## General odorant-binding protein 19d (Obp19d), Drosophila melanogaster [P54192]

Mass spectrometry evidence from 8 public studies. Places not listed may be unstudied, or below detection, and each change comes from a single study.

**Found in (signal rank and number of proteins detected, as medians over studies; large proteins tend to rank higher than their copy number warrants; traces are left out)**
- head: rank 390 of 4600 (4 studies, 230 to 800)
- whole body: rank 850 of 3100 (3 studies, 460 to 4000)
- prepupa: rank 2500 of 6900 (1 study)

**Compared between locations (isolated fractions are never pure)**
- Drosophila melanogaster | jump muscle vs flight muscle | 1.4× higher (n=2)